Uncharacterized protein (PF3D7_1138700), Plasmodium falciparum

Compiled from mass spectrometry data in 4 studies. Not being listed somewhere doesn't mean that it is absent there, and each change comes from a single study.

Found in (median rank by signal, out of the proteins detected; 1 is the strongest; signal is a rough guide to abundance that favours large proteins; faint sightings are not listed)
  cultured cells (Plasmodium falciparum with Homo sapiens)	rank 1100 of 2500 (1 study)
  cultured cells	rank 1500 of 3800 (2 studies)
  gametocytes	rank 1700 of 4300 (1 study)

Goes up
  GID2 knockout vs wild type [Plasmodium falciparum parasites in cultured human red blood cells, whole cell lysate]: 1.7x (n=5)

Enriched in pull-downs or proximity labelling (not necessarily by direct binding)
  PhIL1-BirA-GFP with biotin vs wild-type 3D7 with biotin [streptavidin pull-downs from Plasmodium falciparum PfPhIL1-BirA-GFP blood-stage parasites vs streptavidin pull-downs from Plasmodium falciparum 3D7 blood-stage parasites]: 3.8x (n=2)